# Liver lipids in hepatocyte-specific Fitm2 knockout versus floxed control mice on chow, positive-mode LC-MS

FIT2, encoded by Fitm2, is an ER-resident enzyme that cleaves acyl-CoA and is needed for ER homeostasis and normal fat storage. Here Fitm2 was deleted in hepatocytes only, and livers from chow-fed knockout mice and floxed littermate controls were collected after a 2-hour fast. Lipids were Folch-extracted and measured by reversed-phase LC-MS in positive ion mode, which mainly detects triglycerides, diglycerides, cholesteryl esters, ceramides and cardiolipins.

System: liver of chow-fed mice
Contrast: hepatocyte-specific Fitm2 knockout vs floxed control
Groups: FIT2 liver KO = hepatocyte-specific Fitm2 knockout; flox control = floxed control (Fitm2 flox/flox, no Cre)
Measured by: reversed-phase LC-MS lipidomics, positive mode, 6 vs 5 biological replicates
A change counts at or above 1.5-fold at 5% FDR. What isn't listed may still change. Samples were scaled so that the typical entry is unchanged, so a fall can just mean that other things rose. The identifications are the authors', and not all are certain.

Of 428 compounds compared, 91 were higher and 26 lower in “FIT2 liver KO” than in “flox control”.

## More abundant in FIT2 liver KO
TG 20:1_18:1_20:1  5.4x, 6/6 agree, q=1e-05
TG 18:1_18:1_22:0  5.2x, 6/6 agree, q=4e-05
CE 18:0  4.1x, 6/6 agree, q=0.0003
TG 22:5_22:5_22:6  3.8x, 6/6 agree, q=0.0001
TG 20:1_18:1_18:1  3.8x, 6/6 agree, q=3e-05
TG 18:1/18:1/24:1  3.7x, 6/6 agree, q=1e-05
TG 20:0_18:1_18:1  3.6x, 6/6 agree, q=0.0002
TG 20:0_18:1_18:2  3.2x, 6/6 agree, q=0.0001
TG 19:1_18:1_18:1  3.1x, 6/6 agree, q=0.003
TG 16:1/14:0/16:1  3.1x, 5/6 agree, q=0.05
TG 20:1_18:1_22:4  3.1x, 6/6 agree, q=1e-05
DG 18:1_18:1  3x, 6/6 agree, q=0.0002
TG 18:1/18:1/23:0  2.9x, 6/6 agree, q=0.008
DG 20:1_18:1  2.9x, 6/6 agree, q=0.0001
TG 16:1/14:0/14:0  2.9x, 5/6 agree, q=0.02
TG 18:1/18:2/21:1  2.8x, 6/6 agree, q=0.003
TG 20:0_16:0_18:1  2.8x, 6/6 agree, q=0.0006
TG 18:1/18:1/24:0  2.7x, 6/6 agree, q=0.005
CL 18:2_22:6_18:2_20:3  2.5x, 6/6 agree, q=0.0002
TG 16:0_18:1_22:0  2.5x, 6/6 agree, q=0.001
TG 18:1/18:1/23:1  2.5x, 6/6 agree, q=0.0004
TG 20:1_18:1_20:3  2.5x, 6/6 agree, q=1e-05
TG 19:0_18:1_18:1  2.4x, 6/6 agree, q=0.001
TG 20:1_18:1_22:6  2.4x, 6/6 agree, q=0.0003
TG 26:1_18:1_18:1  2.4x, 6/6 agree, q=0.0001
TG 18:1/18:2/24:1  2.4x, 6/6 agree, q=2e-05
TG 20:1_22:5_22:5  2.4x, 6/6 agree, q=0.01
TG 18:1/22:0/22:5  2.4x, 5/6 agree, q=0.008
TG 18:1/18:2/22:0  2.3x, 5/6 agree, q=0.04
TG 16:0_16:0_17:0  2.3x, 6/6 agree, q=0.0005
TG 18:0/16:0/18:0  2.3x, 6/6 agree, q=0.001
TG 26:0_18:1_18:1  2.3x, 6/6 agree, q=0.002
TG 20:0_18:1_22:5  2.2x, 6/6 agree, q=2e-05
TG 18:2/18:2/23:1  2.2x, 6/6 agree, q=0.002
TG 19:1_18:1_18:2  2.2x, 6/6 agree, q=0.0003
TG 16:0_14:0_16:1  2.2x, 5/6 agree, q=0.02
TG 16:0_18:1_19:0  2.2x, 6/6 agree, q=0.007
TG 18:1/22:1/22:6  2.2x, 6/6 agree, q=0.0003
DG 18:0_18:1  2.1x, 6/6 agree, q=0.0003
TG 16:1/14:0/18:1  2.1x, 6/6 agree, q=0.02
TG 18:0/18:1/22:4  2x, 6/6 agree, q=1e-05
TG 22:5_22:6_22:6  2x, 6/6 agree, q=0.003
DG 18:1_22:5  2x, 6/6 agree, q=0.0002
TG 16:0_18:1_20:1  2x, 6/6 agree, q=0.0003
TG 18:0/16:0/17:0  2x, 5/6 agree, q=0.01
DG 16:1_18:1  2x, 5/6 agree, q=0.009
TG 18:1/18:1/21:0  2x, 5/6 agree, q=0.03
TG 18:0/16:0/18:1  2x, 6/6 agree, q=0.001
TG 18:1/18:2/20:2  2x, 6/6 agree, q=7e-05
CE 16:0  2x, 6/6 agree, q=0.001
TG 20:0_16:0_18:2  2x, 6/6 agree, q=0.001
CE 17:1  2x, 5/6 agree, q=0.02
TG 18:1/18:2/22:1  2x, 6/6 agree, q=0.0003
TG 10:0_18:2_18:2  1.9x, 6/6 agree, q=0.01
TG 24:1_18:2_18:2  1.9x, 6/6 agree, q=0.0003
TG 16:0_18:2_19:0  1.9x, 6/6 agree, q=0.002
TG 18:1/18:2/21:0  1.9x, 6/6 agree, q=0.02
TG 26:0_16:0_18:1  1.9x, 6/6 agree, q=0.002
TG 18:1/22:5/22:6  1.9x, 6/6 agree, q=0.002
TG 20:1_18:1_22:5  1.9x, 6/6 agree, q=0.02
DG 16:0_18:1  1.8x, 6/6 agree, q=0.002
DG 16:0_16:0  1.8x, 6/6 agree, q=0.003
TG 18:0/20:3/20:4  1.8x, 6/6 agree, q=0.0001
TG 16:0_17:0_18:1  1.8x, 6/6 agree, q=0.01
TG 18:0/16:0/16:0  1.8x, 6/6 agree, q=0.01
TG 20:1_18:1_18:2  1.8x, 6/6 agree, q=0.0004
TG O-20:0_18:1_18:1  1.8x, 6/6 agree, q=0.005
TG 20:0_18:1_22:6  1.8x, 6/6 agree, q=0.001
CL 18:2_20:3_22:6_18:2  1.8x, 6/6 agree, q=0.01
TG 19:1_18:1_20:3  1.7x, 6/6 agree, q=0.0003
TG 18:1/22:5/22:5  1.7x, 6/6 agree, q=0.02
TG 18:1/22:6/24:1  1.7x, 6/6 agree, q=0.002
Cer 18:0;O3/40:4  1.7x, 6/6 agree, q=0.04
TG 19:1_18:1_22:5  1.7x, 6/6 agree, q=0.05
TG 26:1_18:1_18:2  1.7x, 6/6 agree, q=0.002
TG 19:1_17:1_17:1  1.7x, 6/6 agree, q=0.004
TG 16:0_18:1_24:0  1.7x, 5/6 agree, q=0.04
TG 16:1/16:1/16:1  1.6x, 5/6 agree, q=0.05
TG 18:1/18:2/23:0  1.6x, 6/6 agree, q=0.01
TG 18:1/17:1/18:2  1.6x, 6/6 agree, q=0.0002
TG 18:1_18:1_18:1  1.6x, 6/6 agree, q=0.0008
TG 18:1_18:1_22:5  1.6x, 6/6 agree, q=0.0008
TG 18:1/22:1/22:4  1.6x, 6/6 agree, q=0.004
CE 20:3  1.6x, 6/6 agree, q=0.006
TG 18:0_18:0_18:0  1.6x, 6/6 agree, q=0.02
DG 18:0_20:3  1.6x, 6/6 agree, q=0.005
CL 18:2_20:3_18:2_20:3  1.6x, 6/6 agree, q=0.005
TG 16:0_17:0_18:2  1.5x, 6/6 agree, q=0.007
DG 17:1_18:1  1.5x, 5/6 agree, q=0.02
TG 18:1/18:1/20:4  1.5x, 6/6 agree, q=0.001
DG 18:1_22:1  1.5x, 6/6 agree, q=0.009

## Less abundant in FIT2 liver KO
DG 18:3_22:6  4.9x, 6/6 agree, q=0.004
CE 22:6  3.6x, 6/6 agree, q=0.0009
Cer 18:1;O2/24:0  3.5x, 6/6 agree, q=0.001
CL 18:3_16:1_18:2_18:2  3.4x, 6/6 agree, q=0.0001
DG 20:4_22:6  3.2x, 6/6 agree, q=0.003
CL 18:2_16:1_16:1_18:2  3.2x, 6/6 agree, q=1e-05
CL 17:1_18:2_18:2_18:2  3.1x, 6/6 agree, q=7e-05
CL 18:2_16:1_18:2_18:2  3x, 6/6 agree, q=1e-05
TG 17:0/18:1/18:1  3x, 6/6 agree, q=0.05
CL 18:3_18:2_22:6_16:1  3x, 6/6 agree, q=0.0003
CE 18:3  2.9x, 6/6 agree, q=0.0007
CL 22:4_20:1_18:0_20:4  2.9x, 6/6 agree, q=0.0005
CL 18:4_18:2_16:1_18:2  2.9x, 6/6 agree, q=3e-05
CL 18:2_18:2_18:2_18:2  2.6x, 6/6 agree, q=0.0001
CL 18:4_18:2_18:2_18:2  2.6x, 6/6 agree, q=0.04
CL 20:5_18:2_18:2_18:2  2.4x, 6/6 agree, q=0.0001
Cer 18:1;O2/25:0  2.4x, 6/6 agree, q=0.003
CL 18:2_16:1_22:6_16:1  2.3x, 6/6 agree, q=0.006
TG 18:3/20:5/20:5  2.3x, 6/6 agree, q=0.002
TG 18:3/18:3/22:6  2.2x, 6/6 agree, q=0.0002
TG 17:0/18:1/22:6  2.2x, 6/6 agree, q=0.005
DG 18:3_20:5  2.1x, 6/6 agree, q=0.02
DG 18:3_18:2  2.1x, 6/6 agree, q=0.0002
GlcCer 18:1;O2/23:0  2.1x, 6/6 agree, q=0.0004
Cer 18:1;O2/23:0  2.1x, 6/6 agree, q=0.0004
DG 22:6_22:6  2.1x, 6/6 agree, q=0.003

Many of the triglycerides that rise carry saturated or monounsaturated long and very-long chains such as 20:0, 20:1, 22:0 and 24:1, together with diolein and stearoyl cholesteryl ester. Several cardiolipins fall, consistent with reduced mitochondrial lipid or capacity for fatty acid oxidation in the knockout liver. Changes are relative within the measured lipid set and do not by themselves give total triglyceride content.